**TGGT1_213670 – Formation of crista junctions protein 1 in Toxoplasma gondii [S7W3J7]**

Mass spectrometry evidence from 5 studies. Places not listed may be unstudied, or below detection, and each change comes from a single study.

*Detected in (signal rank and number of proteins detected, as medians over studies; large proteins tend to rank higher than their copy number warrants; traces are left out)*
* tachyzoites  no. 1200 of 4400 (3 studies, 1100 to 1300)
* cultured cells  no. 1300 of 2600 (1 study)

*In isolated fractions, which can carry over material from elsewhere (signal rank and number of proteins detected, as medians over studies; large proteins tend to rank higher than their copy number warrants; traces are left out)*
* tachyzoites, cytoskeleton  no. 210 of 980 (1 study)